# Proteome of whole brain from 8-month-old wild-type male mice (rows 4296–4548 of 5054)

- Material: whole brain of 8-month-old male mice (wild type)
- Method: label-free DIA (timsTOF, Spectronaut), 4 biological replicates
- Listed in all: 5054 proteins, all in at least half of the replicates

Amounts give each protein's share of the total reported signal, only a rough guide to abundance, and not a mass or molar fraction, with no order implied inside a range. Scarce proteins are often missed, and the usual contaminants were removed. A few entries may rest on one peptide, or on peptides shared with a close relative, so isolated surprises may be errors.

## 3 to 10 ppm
- Abhd17c Alpha/beta hydrolase domain-containing protein 17C
- Acy3 N-acyl-aromatic-L-amino acid amidohydrolase (carboxylate-forming)
- Adar Double-stranded RNA-specific adenosine deaminase
- Adpgk ADP-dependent glucokinase
- Akt2 RAC-beta serine/threonine-protein kinase
- Alg1 Chitobiosyldiphosphodolichol beta-mannosyltransferase
- Amigo1 Amphoterin-induced protein 1
- Ankhd1 Ankyrin repeat and KH domain-containing 1
- Arhgef17 Rho guanine nucleotide exchange factor 17
- Asph Aspartyl/asparaginyl beta-hydroxylase
- Atrn Attractin
- AW551984 Expressed sequence AW551984
- B4gat1 Beta-1,4-glucuronyltransferase 1
- Bag1 BAG family molecular chaperone regulator 1
- Becn1 Beclin-1
- Bmerb1 bMERB domain-containing protein 1
- Brap BRCA1-associated protein
- Brinp2 BMP/retinoic acid-inducible neural-specific protein 2
- Btf3 Transcription factor BTF3
- Bzw2 eIF5-mimic protein 1
- C1qa Complement C1q subcomponent subunit A
- C4b Complement C4-B
- C9orf72 Guanine nucleotide exchange factor C9orf72 homolog
- Ca3 Carbonic anhydrase 3
- Cast Calpastatin
- Ccdc25 Coiled-coil domain-containing protein 25
- Ccdc85a Coiled-coil domain-containing protein 85A
- Ccdc85c Coiled-coil domain-containing protein 85C
- Ccm2 Cerebral cavernous malformations protein 2 homolog
- Cd38 ADP-ribosyl cyclase/cyclic ADP-ribose hydrolase 1
- Cdkn2aip CDKN2A-interacting protein
- Cds1 Phosphatidate cytidylyltransferase 1
- Celsr2 Cadherin EGF LAG seven-pass G-type receptor 2
- Cers2 Ceramide synthase 2
- Chat Choline O-acetyltransferase
- Chchd4 Mitochondrial intermembrane space import and assembly protein 40
- Clcc1 Chloride channel CLIC-like protein 1
- Clvs2 Clavesin-2
- Cnot11 CCR4-NOT transcription complex subunit 11
- Cnpy4 Protein canopy homolog 4
- Cog2 Conserved oligomeric Golgi complex subunit 2
- Col6a2 Collagen alpha-2(VI) chain
- Commd4 COMM domain-containing protein 4
- Commd7 COMM domain-containing protein 7
- Coq4 Ubiquinone biosynthesis protein COQ4 homolog, mitochondrial
- Coq8b Atypical kinase COQ8B, mitochondrial
- Cplx3 Complexin-3
- Csnk1g1 Casein kinase I isoform gamma-1
- Cstf1 Cleavage stimulation factor subunit 1
- Ctc1 CST complex subunit CTC1
- Ctif CBP80/20-dependent translation initiation factor
- Custos Protein CUSTOS
- Dcaf6 DDB1- and CUL4-associated factor 6
- Ddrgk1 DDRGK domain-containing protein 1
- Dennd11 DENN domain-containing protein 11
- Dennd1a DENN domain-containing protein 1A
- Dennd4b DENN domain-containing protein 4B
- Dhx57 Putative ATP-dependent RNA helicase DHX57
- Dner Delta and Notch-like epidermal growth factor-related receptor
- Epha5 Ephrin type-A receptor 5
- Erlin1 Erlin-1
- Etnppl Ethanolamine-phosphate phospho-lyase
- Fam217b Family with sequence similarity 217, member B
- Fam234a Protein FAM234A
- Fen1 Flap endonuclease 1
- Fgfr3 Fibroblast growth factor receptor 3
- Fhip2a FHF complex subunit HOOK interacting protein 2A
- Fip1l1 Pre-mRNA 3'-end-processing factor FIP1
- Frmpd3 FERM and PDZ domain-containing 3
- Gab1 GRB2-associated-binding protein 1
- Gabra3 Gamma-aminobutyric acid receptor subunit alpha-3
- Gabra4 Gamma-aminobutyric acid receptor subunit alpha-4
- Gbp2 Guanylate-binding protein 2
- Gfm2 Ribosome-releasing factor 2, mitochondrial
- Ggt1 Glutathione hydrolase 1 proenzyme
- Golga5 Golgin subfamily A member 5
- Gpld1 Phosphatidylinositol-glycan-specific phospholipase D
- Grik3 Glutamate receptor ionotropic, kainate 3
- Grip1 Glutamate receptor-interacting protein 1
- Grk3 G protein-coupled receptor kinase 3
- Gstt1 Glutathione S-transferase theta-1
- Gstt2 Glutathione S-transferase theta-2
- H1f10 H1 histone family, member X
- Hdgfl2 Hepatoma-derived growth factor-related protein 2
- Heph Hephaestin
- Hmbs Porphobilinogen deaminase
- Hmgb2 High mobility group protein B2
- Hook1 Protein Hook homolog 1
- Hrg Histidine-rich glycoprotein
- Hscb Iron-sulfur cluster co-chaperone protein HscB
- Ikbkg NF-kappa-B essential modulator
- Ip6k1 Inositol hexakisphosphate kinase 1
- Irf2bp2 Interferon regulatory factor 2-binding protein 2
- Irs2 Insulin receptor substrate 2
- Kdm1a Lysine-specific histone demethylase 1A
- Lamb1 Laminin subunit beta-1
- Larp4b La-related protein 4B
- Limd2 LIM domain-containing protein 2
- Lmcd1 LIM and cysteine-rich domains protein 1
- Lrfn2 Leucine-rich repeat and fibronectin type-III domain-containing protein 2
- Lrrtm3 Leucine-rich repeat transmembrane neuronal protein 3
- Lrtm2 Leucine-rich repeat and transmembrane domain-containing protein 2
- Lurap1 Leucine rich adaptor protein 1
- Maged2 MAGE family member D2
- Magee1 Melanoma-associated antigen E1
- Map4k4 Mitogen-activated protein kinase kinase kinase kinase 4
- Map4k5 Mitogen-activated protein kinase kinase kinase kinase 5
- Matk Megakaryocyte-associated tyrosine-protein kinase
- Mbd3 Methyl-CpG-binding domain protein 3
- Mfge8 Lactadherin
- Mfsd6 Major facilitator superfamily domain-containing protein 6
- Micall1 MICAL-like protein 1
- Minpp1 Multiple inositol polyphosphate phosphatase 1
- Mios GATOR2 complex protein MIOS
- Mkrn2 E3 ubiquitin-protein ligase makorin-2
- Mob1b/Mob1a MOB kinase activator 1B
- Mob2 MOB kinase activator 2
- Mocs2 Molybdopterin synthase sulfur carrier subunit
- Mpped2 Metallophosphoesterase MPPED2
- Mrpl11 Large ribosomal subunit protein uL11m
- Mrpl27 Large ribosomal subunit protein bL27m
- Mrpl47 Large ribosomal subunit protein uL29m
- Mrpl49 Large ribosomal subunit protein mL49
- Mrs2 Magnesium transporter MRS2 homolog, mitochondrial
- Mtcl1 Microtubule cross-linking factor 1
- Mtmr12 Myotubularin-related protein 12
- Mtres1 Mitochondrial transcription rescue factor 1
- Naa20 N-alpha-acetyltransferase 20
- Naaa N-acylethanolamine-hydrolyzing acid amidase
- Nap1l5 Nucleosome assembly protein 1-like 5
- Nat14 Probable N-acetyltransferase 14
- Ndufaf6 NADH dehydrogenase (ubiquinone) complex I, assembly factor 6
- Nek9 Serine/threonine-protein kinase Nek9
- Nell2 Protein kinase C-binding protein NELL2
- Nemf Ribosome quality control complex subunit NEMF
- Nf2 Merlin
- Nhsl2 NHS-like protein 2
- Nrp1 Neuropilin-1
- Nt5c1a Cytosolic 5'-nucleotidase 1A
- Nub1 NEDD8 ultimate buster 1
- Nubp2 Cytosolic Fe-S cluster assembly factor NUBP2
- Nup107 Nuclear pore complex protein Nup107
- Nup160 Nuclear pore complex protein Nup160
- Nup35 Nucleoporin NUP35
- Nup88 Nuclear pore complex protein Nup88
- Ogfrl1 Opioid growth factor receptor-like protein 1
- Olfm2 Noelin-2
- P33monox Putative monooxygenase p33MONOX
- Patj InaD-like protein
- Pcm1 Pericentriolar material 1 protein
- Pde4a 3',5'-cyclic-AMP phosphodiesterase 4A
- Pelo Protein pelota homolog
- Pelp1 Proline-, glutamic acid- and leucine-rich protein 1
- Phip PH-interacting protein
- Phyhd1 Phytanoyl-CoA dioxygenase domain-containing protein 1
- Pigt GPI-anchor transamidase component PIGT
- Pja1 E3 ubiquitin-protein ligase Praja-1
- Plg Plasminogen
- Plin4 Perilipin-4
- Pmvk Phosphomevalonate kinase
- Pnck Calcium/calmodulin-dependent protein kinase type 1B
- Polr2i DNA-directed RNA polymerase II subunit RPB9
- Ppil3 Peptidyl-prolyl cis-trans isomerase-like 3
- Ppp1r14b Protein phosphatase 1 regulatory subunit 14B
- Prcp Lysosomal Pro-X carboxypeptidase
- Prom1 Prominin-1
- Prorsd1 Prolyl-tRNA synthetase associated domain-containing protein 1
- Prpf31 U4/U6 small nuclear ribonucleoprotein Prp31
- Prrc1 Protein PRRC1
- Ptgfrn Prostaglandin F2 receptor negative regulator
- Rab28 Ras-related protein Rab-28
- Ranbp10 Ran-binding protein 10
- Rbm15 RNA-binding protein 15
- Rfk Riboflavin kinase
- Rftn1 Raftlin
- Rnf2 E3 ubiquitin-protein ligase RING2
- Rnf25 E3 ubiquitin-protein ligase RNF25
- Rnf40 E3 ubiquitin protein ligase
- Rpa1 Replication protein A 70 kDa DNA-binding subunit
- Rpa2 Replication protein A 32 kDa subunit
- Rpap1 RNA polymerase II-associated protein 1
- Rpl22l1 Ribosomal protein eL22-like 1
- Rpl37a Large ribosomal subunit protein eL43
- Rusf1 RUS family member 1
- Scpep1 Retinoid-inducible serine carboxypeptidase
- Scrn2 Secernin-2
- Sdf2 Stromal cell-derived factor 2
- Sdhd Succinate dehydrogenase [ubiquinone] cytochrome b small subunit, mitochondrial
- Sec62 Translocation protein SEC62
- Seh1l Nucleoporin SEH1
- Sez6 Seizure protein 6
- Sipa1l3 Signal-induced proliferation-associated 1-like protein 3
- Slc1a1 Excitatory amino acid transporter 3
- Slc25a13 Electrogenic aspartate/glutamate antiporter SLC25A13, mitochondrial
- Slc7a8 Large neutral amino acids transporter small subunit 2
- Slc9a7 Sodium/hydrogen exchanger 7
- Slitrk2 SLIT and NTRK-like protein 2
- Slitrk5 SLIT and NTRK-like protein 5
- Smarcb1 SWI/SNF-related matrix-associated actin-dependent regulator of chromatin subfamily B member 1
- Smarce1 SWI/SNF-related matrix-associated actin-dependent regulator of chromatin subfamily E member 1
- Smchd1 Structural maintenance of chromosomes flexible hinge domain-containing protein 1
- Smndc1 Survival of motor neuron-related-splicing factor 30
- Snrpc U1 small nuclear ribonucleoprotein C
- Sorcs3 VPS10 domain-containing receptor SorCS3
- Spag7 Sperm-associated antigen 7
- Spata2 Spermatogenesis-associated protein 2
- Spcs1 Microsomal signal peptidase 12 kDa subunit
- Srgap1 SLIT-ROBO Rho GTPase-activating protein 1
- Srp14 Signal recognition particle 14 kDa protein
- Stk4 Serine/threonine-protein kinase 4
- Stom Stomatin
- Surf4 Surfeit locus protein 4
- Syt5 Synaptotagmin-5
- Tbc1d7 TBC1 domain family member 7
- Tbl1xr1 F-box-like/WD repeat-containing protein TBL1XR1
- Tbr1 T-box brain protein 1
- Tcaf1 TRPM8 channel-associated factor 1
- Tecpr2 Tectonin beta-propeller repeat-containing 2
- Tex264 Testis-expressed protein 264 homolog
- Tmed2 Transmembrane emp24 domain-containing protein 2
- Tmed8 Protein TMED8
- Tmem132e Transmembrane protein 132E
- Tmem178b Transmembrane protein 178B
- Tmem63b Mechanosensitive cation channel TMEM63B
- Tmem87a Transmembrane protein 87A
- Tmod3 Tropomodulin-3
- Tnfaip8l3 Tumor necrosis factor alpha-induced protein 8-like protein 3
- Tpd52l1 Tumor protein D53
- Tpgs1 Tubulin polyglutamylase complex subunit 1
- Trappc14 Trafficking protein particle complex subunit 14
- Trhde Thyrotropin-releasing hormone-degrading ectoenzyme
- Txlna Alpha-taxilin
- Txnl4a Thioredoxin-like protein 4A
- Uap1 UDP-N-acetylhexosamine pyrophosphorylase
- Ube2g2 Ubiquitin-conjugating enzyme E2 G2
- Ubp1 Upstream-binding protein 1
- Ubtd2 Ubiquitin domain-containing protein 2
- Uevld Ubiquitin-conjugating enzyme E2 variant 3
- Uhrf1bp1 UHRF1 (ICBP90)-binding protein 1
- Urm1 Ubiquitin-related modifier 1
- Use1 Vesicle transport protein USE1
- Uvrag UV radiation resistance-associated protein
- Vps37a Vacuolar protein sorting-associated protein 37A
- Vps37b Vacuolar protein sorting-associated protein 37B
- Wdr6 tRNA (34-2'-O)-methyltransferase regulator WDR6
- Wdr82 WD repeat-containing protein 82
- Wwp1 NEDD4-like E3 ubiquitin-protein ligase WWP1
- Xdh Xanthine dehydrogenase/oxidase
- Xpnpep3 Xaa-Pro aminopeptidase 3
- Ythdc2 3'-5' RNA helicase YTHDC2
- Zc3h4 Zinc finger CCCH domain-containing protein 4
- Zdhhc17 Palmitoyltransferase ZDHHC17
- Zw10 Centromere/kinetochore protein zw10 homolog